## SFT2D3 (Vesicle transport protein SFT2C) in Homo sapiens [Q587I9]

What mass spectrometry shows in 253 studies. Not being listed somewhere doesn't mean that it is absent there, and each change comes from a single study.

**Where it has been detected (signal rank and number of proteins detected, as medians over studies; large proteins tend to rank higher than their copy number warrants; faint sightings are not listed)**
  iPSC-derived dopaminergic neurons — #780 of 8800 (1 study)
  jejunal enteroids — #1600 of 6700 (1 study)
  PSN1 cells — #1900 of 8900 (1 study)
  jejunal enterocytes — #1600 of 6200 (1 study)
  brain organoids (Homo sapiens with Oropouche virus) — #1900 of 5200 (1 study)
  SK-N-BE(2) cells — #2400 of 7600 (1 study)
  neural stem cells — #2700 of 8400 (2 studies, 2100 to 3200)
  jejunal mucosa — #2400 of 6400 (1 study)
  Flp-In 293 cells — #2700 of 7700 (1 study)
  H441 cells — #2800 of 7600 (3 studies, 1700 to 3700)
  HT-29 cells — #3200 of 9100 (3 studies, 2400 to 5400)
  colorectal adenoma — #2600 of 6300 (2 studies, 2300 to 3000)
  T-REx-293 cells — #3200 of 8900 (1 study)
  HEK293 Flp-In cells — #3100 of 8400 (1 study)
  umbilical vein endothelial cells — #2800 of 6500 (1 study)
  2-cell embryo — #2800 of 6100 (1 study)
  MV4-11 cells — #3100 of 7400 (1 study)
  ABC-1 cells — #2100 of 3300 (1 study)
  HepG2 cells — #3100 of 7200 (15 studies, middle half 2500 to 3800)
  iPSC-derived cardiomyocytes — #3500 of 8800 (2 studies, 3000 to 3900)
  colon goblet cells — #3100 of 6800 (1 study)
  OPM-2 cells — #3500 of 8100 (1 study)
  glioblastoma primary cells — #2200 of 3200 (1 study)
  glioma stem cells — #3600 of 8500 (2 studies, 2800 to 4400)
  MIA PaCa-2 cells — #3400 of 7700 (2 studies, 2700 to 4200)
  LS1034 cells — #3500 of 7900 (1 study)
  Panc 10.05 cells — #3000 of 5500 (1 study)
  pancreatic cancer cell lines — #2400 of 3500 (1 study)
  neural progenitor cells — #3400 of 7300 (3 studies, 900 to 3900)
  NT2-D1 cells — #2800 of 4800 (1 study)
  SW480 cells — #3800 of 8500 (3 studies, 2100 to 5600)
  HEK293 cells — #3500 of 7100 (24 studies, middle half 2900 to 4200)
  SUM159PT cells — #3300 of 6400 (1 study)
  WM239A cells — #3600 of 7200 (1 study)
  LNCaP AI cells — #3500 of 6700 (1 study)
  HPAC cells — #3300 of 6100 (1 study)
  Merkel cell carcinoma xenograft tumor (Homo sapiens with Mus musculus) — #4400 of 11000 (1 study)
  SH-SY5Y cells — #3900 of 8400 (5 studies, 3100 to 6100)
  MDA-MB-468 cells — #3700 of 7400 (2 studies, 2700 to 4700)
  pancreatic neuroendocrine neoplasm — #3600 of 7000 (1 study)
  Huh7 cells — #3800 of 7900 (6 studies, 2300 to 4700)
  U2OS cells — #4000 of 8800 (2 studies, 3400 to 4700)
  colorectal tumor — #4300 of 10000 (1 study)
  QBI-293 cells — #3600 of 7000 (1 study)
  MD55A3 cells — #3800 of 7700 (1 study)
  hepatocytes — #3000 of 4800 (4 studies, 2300 to 3700)
  liver — #3100 of 5200 (6 studies, 2600 to 4600)
  neurons — #3300 of 5800 (1 study)
  bile duct — #3000 of 4600 (1 study)
  451Lu cells — #2800 of 4000 (1 study)
  lung tumor — #3600 of 6800 (2 studies, 3000 to 4200)
  HEK293T cells — #3600 of 6700 (10 studies, middle half 3300 to 4100)
  MCF7 and T47D cells — #3800 of 7400 (1 study)
  LPS141 cells — #3700 of 6600 (1 study)
  A431 cells — #3000 of 4400 (1 study)
  cholangiocytes — #3900 of 7500 (1 study)
  patient-derived tumoroids — #3700 of 6600 (1 study)
  PC-3 cells — #4400 of 9000 (1 study)
  Caco-2 cells — #3400 of 5200 (1 study)
  double-positive cells — #3600 of 5800 (1 study)
  Calu-3 cells (Homo sapiens with Severe acute respiratory syndrome coronavirus 2) — #4100 of 7500 (2 studies, 3100 to 5200)
  mobilized peripheral blood CD34+ cells — #4300 of 8300 (1 study)
  cerebral organoids — #4100 of 7500 (3 studies, 2500 to 4700)
  LNCaP cells — #3800 of 6400 (4 studies, 3200 to 4600)
  A375 cells — #4100 of 7400 (2 studies, 4100 to 4200)
  HCT-15 cells — #3800 of 5900 (2 studies, 3700 to 3800)
  CD4+ T cells — #4300 of 7700 (1 study)
  TT cells — #4400 of 8100 (1 study)
  HUVEC — #4500 of 8500 (3 studies, 3200 to 4700)
  LS180 cells — #5200 of 11000 (1 study)
  Ishikawa cells — #4100 of 6800 (1 study)
  A549-ACE2 cells — #3900 of 6000 (2 studies, 3300 to 4400)
  Jurkat cells — #4300 of 7500 (5 studies, 1500 to 5800)
  A549 cells — #4300 of 7500 (9 studies, middle half 4000 to 4500)
  pancreatic islets — #4200 of 6900 (1 study)
  BT-20 cells — #4500 of 8100 (1 study)
  MCF10A cells — #4400 of 7800 (2 studies, 4400 to 4500)
  granulosa cells — #3800 of 5700 (1 study)
  pancreas — #4000 of 6300 (2 studies, 3900 to 4100)
  articular chondrocytes — #4300 of 7200 (1 study)
  blood outgrowth endothelial cells — #4700 of 8300 (1 study)
  MM.1S cells — #4200 of 6900 (2 studies, 4100 to 4400)
  Huh7 cells (Homo sapiens with Severe acute respiratory syndrome coronavirus 2) — #4500 of 7600 (1 study)
  COR-L24 cells — #4700 of 8500 (1 study)
  SK-MEL-28 cells — #5400 of 11000 (1 study)
  A549-ACE2 cells (Homo sapiens with Severe acute respiratory syndrome-related coronavirus) — #3900 of 5700 (1 study)
  HAP1 cells — #4700 of 8100 (4 studies, 4100 to 5500)
  Huh7 cells (Homo sapiens with SARS coronavirus) — #4200 of 6500 (1 study)
  A549-ACE2 cells (Homo sapiens with Severe acute respiratory syndrome coronavirus 2) — #4100 of 6000 (2 studies, 3800 to 4300)
  MOLT-4 cells — #4100 of 6100 (1 study)
  cultured cancer cells — #4800 of 8300 (1 study)
  embryonic stem cells — #4500 of 7200 (3 studies, 3400 to 4800)
  leukemic stem/progenitor cells — #4700 of 7800 (1 study)
  dermal fibroblasts — #4500 of 7100 (2 studies, 3200 to 5700)
  enteroids — #4200 of 6300 (1 study)
  MCF-7 cells — #4700 of 7800 (8 studies, middle half 3600 to 5000)
  N/TERT-1 keratinocytes — #4400 of 6900 (1 study)
  transplanted colon organoids — #4400 of 6700 (1 study)
  lymphoma cell lines — #5100 of 9100 (1 study)
  iPSC-derived midbrain progenitor cells — #4400 of 6700 (1 study)
  aortic endothelial cells — #5000 of 8600 (1 study)
  colon organoids — #4700 of 7400 (1 study)
  A549 cells (Homo sapiens with Influenza A virus) — #5000 of 8600 (1 study)
  brain endothelial cells — #5000 of 8500 (1 study)
  T-ALL cells — #4700 of 7500 (1 study)
  K562 cells — #4600 of 7100 (7 studies, 3000 to 5100)
  prostate cancer organoids — #4600 of 7100 (1 study)
  H1299 cells — #4800 of 7500 (2 studies, 4100 to 5400)
  HCT116 cells — #5100 of 8700 (3 studies, 1000 to 6400)
  U-87 MG cells — #4900 of 7900 (2 studies, 4600 to 5200)
  A549 cells (Homo sapiens with Simian adenovirus Y25 with Severe acute respiratory syndrome coronavirus 2) — #4400 of 6400 (1 study)
  BLM cells — #4900 of 7700 (1 study)
  AsPC-1 cells — #4500 of 6700 (1 study)
  LP-1 cells — #5000 of 8100 (1 study)
  MEL202 R625G-DEG cells — #5000 of 7900 (1 study)
  induced pluripotent stem cells — #5000 of 8000 (6 studies, 3600 to 6200)
  Hep3B2.1-7 cells — #4600 of 6600 (1 study)
  Huh7 cells (Homo sapiens with MERS coronavirus) — #4700 of 6900 (1 study)
  gastric cancer cell lines — #4900 of 7500 (1 study)
  SW1463 cells — #5300 of 8600 (1 study)
  SK-MEL-147 cells — #5100 of 8000 (1 study)
  endothelial colony forming cells — #5200 of 8300 (1 study)
  cardiac endothelial cells — #5300 of 8400 (1 study)
  ovarian tumor — #5200 of 8100 (2 studies, 4900 to 5500)
  SNU-C5 cells (Homo sapiens with Escherichia coli) — #5500 of 9100 (1 study)
  1321N1 cells — #6000 of 11000 (1 study)
  valve interstitial cells — #5100 of 7600 (1 study)
  DLD-1 cells — #5600 of 9300 (2 studies, 5400 to 5800)
  PANC-1 cells — #5300 of 8200 (2 studies, 4700 to 5900)
  mammary xenograft tumor (Homo sapiens with Mus musculus) — #5300 of 8100 (1 study)
  SNU-C5 cells — #5300 of 8000 (1 study)
  NCI-H660 cells — #5900 of 9500 (1 study)
  iPSC-derived retinal pigment epithelium — #5200 of 7600 (1 study)
  MDA-MB-231 cells — #5900 of 9300 (4 studies, 4600 to 6300)
  lentoid bodies — #5700 of 8700 (1 study)
  HT-1080 cells — #5600 of 8200 (1 study)
  embryoid bodies — #6000 of 9500 (1 study)
  iPSC-derived neural cells — #5600 of 8300 (1 study)
  SK-MEL-2 cells — #5600 of 8000 (1 study)
  kidney endothelial cells — #5700 of 8500 (1 study)
  liver endothelial cells — #5800 of 8400 (1 study)
  iPSC-derived macrophages — #6100 of 9100 (1 study)

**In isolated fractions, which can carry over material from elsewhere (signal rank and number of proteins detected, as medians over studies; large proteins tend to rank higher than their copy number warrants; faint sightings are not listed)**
  P493-6 cells, membranes — #280 of 2700 (1 study)
  NLF cells, plasma membrane — #460 of 4300 (1 study)
  HEK293 cells, mitochondria — #850 of 7000 (2 studies, 780 to 920)
  HEK293T cells, extracellular vesicles — #550 of 2500 (1 study)
  IMR-5 cells, plasma membrane — #770 of 4500 (1 study)
  NBL-S cells, plasma membrane — #850 of 4800 (1 study)
  SK-N-AS cells, plasma membrane — #900 of 4400 (1 study)
  neuroblastoma xenograft, plasma membrane — #970 of 4300 (1 study)
  rhabdomyosarcoma cells, membranes — #1000 of 4500 (1 study)
  NGP cells, plasma membrane — #1200 of 5500 (1 study)
  NB-EBC1 cells, plasma membrane — #1300 of 5000 (1 study)
  SH-SY5Y cells, plasma membrane — #1400 of 4600 (1 study)
  IMR-90 cells, soluble fraction — #1900 of 7100 (1 study)

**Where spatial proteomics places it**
  Golgi apparatus, including endosome and lysosome — HCC827 cells, MCF7 cells, NCI-H322 cells, U251 cells
  Golgi apparatus — U2OS cells, iNeurons
  golgi apparatus — Flp-In 293 cells, HEK293 cells

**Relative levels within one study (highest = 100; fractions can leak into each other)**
  soft tissue cancer cell lines 100, large intestine cancer cell lines 86, stomach cancer cell lines 85, central nervous system cancer cell lines 83, down to haematopoietic and lymphoid cancer cell lines 45
  MCF7 cells 100, HCC1937 cells 95, HCC70 cells 90, HCC1187 cells 80, down to BT-549 cells 47
  BT-20 cells 100, HCC1419 cells 80, MCF7 cells 79, HCC38 cells 67, down to HCC1143 cells 42
  HCC1937 cells 100, MDA-MB-468 cells 54, MDA-MB-453 cells 50, HCC1599 cells 43, down to HCC2157 cells 22
  TT cells 100, COR-L24 cells 97, SU.86.86 cells 35, KYSE-270 cells 27
  Hep3B cells 100, HepG2 cells 64, PLC/PRF/5 cells 63, Huh7 cells 59, down to HLE cells 21
  Panc 10.05 cells 100, HPAC cells 87, AsPC-1 cells 40, SW1990 cells 22, down to PANC-1 cells 7
  Hep3B cells 100, HepG2 cells 64, PLC/PRF/5 cells 63, Huh7 cells 59, down to PH5CM-LTb1 cells 4

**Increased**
  cultured human cells; STM METTL3 inhibitor vs DMSO: 1.3× (n=4)
  adipocytes differentiated in culture from stromal vascular fraction cells of human subcutaneous adipose tissue; rosiglitazone vs solvent control: 1.9× (n=7)
  embryoid bodies differentiated from human hi12 iPSCs vs human hi12 induced pluripotent stem cells; embryoid bodies vs iPSCs: 1.5× (n=3)
  esophageal biopsies from humans; Barrett's esophagus vs normal esophagus: 1.5× (n=5)
  human HCC827 lung adenocarcinoma cells; gefitinib-resistant HCC827/GR vs parental HCC827: 1.9× (n=3)
  human HEK293T cells; cysteine-free medium vs complete medium (24 h): 2× (n=4)
  human HMC3 microglial cells; Torin2 (24 h) vs DMSO: 1.7× (n=3)
  human HT-1080 fibrosarcoma cells; RSL3 vs vehicle (DMSO): 1.3× (n=3)
  human HT-29 colorectal adenocarcinoma cells; 50 µM mitragynine (24 h) vs DMSO vehicle: 2× (n=5)
  human induced pluripotent stem cells 201B7 vs human dermal fibroblasts HDF1388 in culture; iPSC 201B7 vs parental dermal fibroblasts: 2.3× (n=3)
  human Ff-I01 iPSCs differentiated into hepatocyte-like cells in 2D culture; day 13 of differentiation vs day 0 iPSCs: 1.7× (n=3)
  human Ff-I01 iPSCs differentiated into hepatocyte-like cells in 2D culture; day 17 of differentiation vs day 0 iPSCs: 3.4× (n=2)
  human Ff-I01 iPSCs differentiated into hepatocyte-like cells in 2D culture; day 21 of differentiation vs day 0 iPSCs: 1.7× (n=3)
  lysosomes isolated by Lyso-IP from human K562 CRISPRi cells (total lysosomal extract); ATP6V1E1 knockdown vs non-targeting control: 2.1× (n=3)
  human LNCaP cells; compound T (48 h) vs DMSO: 1.9× (n=3)
  human MCF7 breast cancer cells; STARD7 shRNA knockdown vs control shRNA: 2.3× (n=3)
  human MCF7 breast cancer cells; tamoxifen-resistant (TAMR) vs parental, both serum-starved and unstimulated: 2× (n=3)
  human MCF7 breast cancer cells; tamoxifen-resistant (TAMR) cells with 4-hydroxytamoxifen vs parental cells in normal medium: 1.8× (n=3)
  human MHH-ES-1 Ewing sarcoma cells with doxycycline-inducible EWSR1-FLI1 shRNA; doxycycline-induced EWSR1-FLI1 knockdown vs untreated: 1.8× (n=3)
  human OCI-Ly18 diffuse large B cell lymphoma cells; DOT1L inhibitor plus EZH2 inhibitor vs DMSO: 1.7× (n=4)
  human OCI-Ly8 diffuse large B cell lymphoma cells; EZH2 inhibitor vs DMSO: 1.9× (n=4)
  human OCI-Ly8 diffuse large B cell lymphoma cells; DOT1L inhibitor plus EZH2 inhibitor vs DMSO: 2.5× (n=4)
  human PANC-1 pancreatic carcinoma cells; vvDD-IL2 vaccinia virus infection vs mock: 1.3× (n=4)
  human pancreatic ductal adenocarcinoma cells; sotorasib plus JWJ-01-306 vs sotorasib alone (5 days): 1.6× (n=3)
  in vitro differentiated human SGBS adipocytes; 10 µM TBBPA vs DMSO (8 days): 1.8× (n=4)
  in vitro differentiated human SGBS adipocytes; 10 µM TCBPA vs DMSO (8 days): 1.7× (n=4)
  human SH-SY5Y neuroblastoma cells; retinoic acid in 10% FBS for 6 days vs undifferentiated: 2.7× (n=3)
  human SU-DHL-6 diffuse large B cell lymphoma cells; EZH2 inhibitor vs DMSO: 1.7× (n=4)
  human SU-DHL-6 diffuse large B cell lymphoma cells; DOT1L inhibitor plus EZH2 inhibitor vs DMSO: 1.7× (n=4)

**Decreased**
  human 22Rv1 prostate cancer cells vs human RWPE-1 benign prostate epithelial cells; 22Rv1 prostate cancer cells vs benign RWPE-1 cells, both in MEM: 1.9× (n=3)
  mitochondria isolated from human HEK293 cells; MG132 vs untreated, in wild type: 1.6× (n=3)
  human HEK293T cells; MLN4924 (2 µM, 24 h) vs DMSO: 2× (n=3)
  CD34-positive hematopoietic stem cells from mobilized peripheral blood of healthy donors, expanded in vitro; 14 days on 2D polystyrene vs day 0: 1.9× (n=4)
  CD34-positive hematopoietic stem cells from mobilized peripheral blood of healthy donors, expanded in vitro; 14 days on 3D PDMS scaffolds vs day 0: 2.9× (n=4)
  human K029A melanoma cells; chronic BRAF-inhibitor resistant vs parental, both DMSO-treated: 1.6× (n=3)
  hSYN1::dTomato-positive cells FACS-sorted from telencephalic organoids grown from human H9 dual reporter stem cells; day 120 vs day 40 in hSYN1::dTomato+ neurons: 2.2× (n=3)
  pancreatic cells differentiated in vitro from human embryonic stem cell line HUES8; day 59 duct-like organoids vs day 13 pancreatic progenitors: 1.4× (n=3)
  human PC3 prostate cancer cells vs human RWPE-1 benign prostate epithelial cells; PC3 prostate cancer cells vs benign RWPE-1 cells, both in MEM: 2.3× (n=3)
  human ReNcell neural stem cells differentiated into neurons; day 8 vs day 0 of neuronal induction, 3D culture: 1.5× (n=2)
  human ReNcell neural stem cells differentiated into neurons; day 18 vs day 0 of neuronal induction, 3D culture: 1.4× (n=2)
  human SK-MEL-2 melanoma cells; CDS2 knockout vs control sgRNA: 1.7× (n=4)

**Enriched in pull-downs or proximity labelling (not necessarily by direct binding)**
  lysosome immunoprecipitations from human 293T cells expressing tagged TMEM192; TMEM192-3xHA vs TMEM192-2xFLAG IP, in parental cells: 5.1× (n=4)
  probe-labelled, click-enriched proteins from human HEK293T cells overexpressing ZDHHC15; ZDHHC15(Y184G) vs wild-type ZDHHC15, both labelled with 20-cPr probe: quantified only in Y184G mutant (n=4)
  probe-labelled, click-enriched proteins from human HEK293T cells overexpressing ZDHHC20; ZDHHC20(Y181G) vs wild-type ZDHHC20, both labelled with 18-Bz probe: quantified only in Y181G mutant (n=4)
  click chemistry streptavidin pull-downs (hydroxylamine eluted) from human HEK293T cells; alk-16 labelling vs DMSO, both hydroxylamine eluted: quantified only in alk-16 (n=3)
  streptavidin pull-downs of biotinylated proteins from human umbilical vein endothelial cells (HUVEC); Rab3b-APEX2 pull-down vs NES-APEX2 pull-down: quantified only in Rab3b-APEX2 (n=3)

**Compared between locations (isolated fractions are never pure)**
  Homo sapiens A549 cells; late vs early endosomes, infected without amphotericin B: 3.9× lower (n=3)
  Homo sapiens CD4+ T cells; membrane/organelle fraction vs cytosol, resting cells: 2.9× higher (n=3)
  Homo sapiens; HLE cells vs PH5CH hepatocytes: 2.2× lower (n=3)
  extracellular vesicles from human MDA-MB-231 breast cancer cells; MoVes vs small EVs: 2× higher (n=3)
  human neural stem cells; nucleus vs whole cell input: 1.6× lower (n=4)
  human neural stem cells; nucleus vs cytosol: 1.5× lower (n=4)
  Homo sapiens; ductal organoids vs exocrine tissue: 4.4× lower (n=2)

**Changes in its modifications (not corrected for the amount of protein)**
  K31 ubiquitination (GlyGly-Lys) (Q587I9): human A549-ACE2 cells; SARS-CoV-2 infection (24 h) vs mock: quantified only in SARS-CoV-2 24 h (n=4)